== PTAC7 (Protein PLASTID TRANSCRIPTIONALLY ACTIVE 7) in Arabidopsis thaliana ==

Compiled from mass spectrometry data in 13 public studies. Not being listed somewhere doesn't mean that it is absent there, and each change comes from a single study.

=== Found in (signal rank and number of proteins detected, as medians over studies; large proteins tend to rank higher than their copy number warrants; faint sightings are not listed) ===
whole plant — #2700 of 8500 (2 studies, 1600 to 3900)
shoot — #2300 of 6000 (3 studies, 1900 to 2800)
seedling — #2500 of 5200 (8 studies, middle half 2200 to 3100)

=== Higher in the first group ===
24 h white light vs 0 h (etiolated) [whole seedlings of Arabidopsis thaliana Col-0 grown 3 days in the dark]: 1.7-fold (n=3)
48 h white light vs 0 h (etiolated) [whole seedlings of Arabidopsis thaliana Col-0 grown 3 days in the dark]: 1.7-fold (n=3)

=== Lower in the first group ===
nitrogen starvation vs control with nitrogen [Arabidopsis thaliana Col-0 plants]: quantified only in control (n=4)
nitrogen starvation vs control with nitrogen, in atg5 knockout [Arabidopsis thaliana plants]: quantified only in atg5 control (n=4)

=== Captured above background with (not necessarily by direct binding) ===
YFP-RH3 pull-down vs untransformed control, Pst DC3000 hrcC- inoculated [anti-GFP pull-downs from leaves of adult Arabidopsis thaliana plants inoculated with Pseudomonas syringae pv. tomato DC3000 hrcC-]: quantified only in RH3 hrcC- (n=3)
YFP-RH3 pull-down vs untransformed control, Pst DC3000 (HopZ1a) inoculated [anti-GFP pull-downs from leaves of adult Arabidopsis thaliana plants inoculated with Pseudomonas syringae pv. tomato DC3000 (HopZ1a)]: quantified only in RH3 HopZ1a (n=3)